Phosphatidylglycerophosphatase and protein-tyrosine phosphatase 1 (5564534), Aedes aegypti

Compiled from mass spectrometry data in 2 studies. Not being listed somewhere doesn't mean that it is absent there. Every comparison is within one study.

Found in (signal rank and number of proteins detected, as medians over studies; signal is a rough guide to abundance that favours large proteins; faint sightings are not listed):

* Aag-2 cells | no. 970 of 1400 (1 study)
* testis (Aedes aegypti with Wolbachia pipientis) | no. 1300 of 2400 (1 study)

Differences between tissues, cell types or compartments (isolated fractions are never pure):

* Aedes aegypti; early embryo vs testis: quantified only in testis (n=3)